## Cholesteryl ester species in lipid droplets isolated from the bovine corpus luteum

Lipid droplets were purified by sucrose-gradient flotation from fully functional corpora lutea of cows. The corpus luteum is the ovarian structure that makes progesterone, and steroidogenic droplets are usually thought to store cholesteryl esters that supply cholesterol for steroid synthesis. In this study, however, the luteal droplets were mostly triglyceride, with cholesteryl esters only about 2% of total lipids. Lipids were extracted and cholesteryl ester species were measured by targeted LC-MS/MS against internal standards.

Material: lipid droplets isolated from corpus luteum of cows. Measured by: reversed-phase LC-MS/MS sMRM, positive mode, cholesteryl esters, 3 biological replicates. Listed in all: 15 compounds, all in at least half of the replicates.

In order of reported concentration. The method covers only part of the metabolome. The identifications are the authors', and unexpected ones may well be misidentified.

• CE 18:1
• CE 22:4
• CE 20:4
• CE 22:5
• CE 18:2
• CE 16:0
• CE 18:0
• CE 20:0
• CE 20:3
• CE 20:1
• CE 17:0
• CE 20:2
• CE 14:1
• CE 22:6
• CE 18:3

Oleate (18:1) leads, but long-chain polyunsaturated esters such as 22:4, 20:4 and 22:5 together make up a large part of the class.